== IVD, Butyryl-CoA dehydrogenase in Gallus gallus ==

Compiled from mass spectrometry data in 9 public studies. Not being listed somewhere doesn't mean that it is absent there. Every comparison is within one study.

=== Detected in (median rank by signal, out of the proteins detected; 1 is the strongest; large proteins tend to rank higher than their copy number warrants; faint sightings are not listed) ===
• liver [rank 930 of 3300 (2 studies, 620 to 1300)]
• breast muscle [rank 550 of 840 (2 studies, 280 to 810)]
• brain [rank 2100 of 6300 (1 study)]
• bursa of Fabricius (Gallus gallus with Reticuloendotheliosis virus) [rank 2000 of 5600 (1 study)]
• chondrogenic micromass culture [rank 2500 of 5900 (1 study)]
• midbrain [rank 3600 of 5800 (1 study)]

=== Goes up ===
• day 6 vs day 1 of chondrogenic culture — chondrogenic micromass cultures from chicken embryonic limb bud chondroprogenitor cells — 1.6× (n=3)

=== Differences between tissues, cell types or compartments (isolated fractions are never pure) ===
• migrasomes (trypsin) vs cell body — Gallus gallus embryo cells — 2.4× higher (n=2)